Title: Cavia porcellus BAG3 (Uncharacterized protein)

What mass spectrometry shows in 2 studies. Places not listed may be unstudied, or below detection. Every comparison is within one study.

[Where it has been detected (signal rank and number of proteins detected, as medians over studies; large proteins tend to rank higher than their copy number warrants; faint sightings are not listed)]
* choroid  rank 1300 of 6700 (1 study)
* sclera  rank 1700 of 6100 (1 study)
* retina  rank 4300 of 6600 (1 study)

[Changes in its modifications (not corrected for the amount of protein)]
* T286 phosphorylation (XP_005008142.1): left ventricle free wall of guinea pig hearts | aortic constriction plus isoproterenol heart failure vs sham control | 1.8× lower (n=4)
* T286 phosphorylation (XP_005008142.1): left ventricle free wall of guinea pig hearts | SB p38 inhibitor treatment vs no inhibitor, both in aortic constriction plus isoproterenol heart failure | 1.5× higher (n=4)